## Far upstream element binding protein 1 (FUBP1), Chlorocebus sabaeus

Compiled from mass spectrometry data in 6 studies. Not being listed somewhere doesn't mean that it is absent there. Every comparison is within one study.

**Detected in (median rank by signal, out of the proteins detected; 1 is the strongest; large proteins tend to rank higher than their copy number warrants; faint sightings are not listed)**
- COS-7 cells [rank 630 of 7900 (1 study)]
- Vero E6 cells [rank 620 of 5100 (2 studies, 580 to 660)]
- Vero E6 cells (Chlorocebus sabaeus with Severe acute respiratory syndrome coronavirus 2) [rank 610 of 4300 (5 studies, 260 to 960)]